TG 16:0_18:2_20:3

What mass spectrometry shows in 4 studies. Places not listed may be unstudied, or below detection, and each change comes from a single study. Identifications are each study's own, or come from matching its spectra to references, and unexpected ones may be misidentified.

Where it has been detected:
• liver (Mus musculus); 2 studies
• whole organism (Caenorhabditis elegans); 1 study
• U2OS cells (Homo sapiens); 1 study

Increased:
• dimerizer (8 h) vs untreated — human U2OS osteosarcoma cells expressing Dmr-PERK — 2.5× (n=3)
• dimerizer (24 h) vs untreated — human U2OS osteosarcoma cells expressing Dmr-PERK — 4.9× (n=3)
• ncl-1 RNAi vs control RNAi, day 12 of adulthood — whole Caenorhabditis elegans worms fed RNAi bacteria — 1.6× (n=5)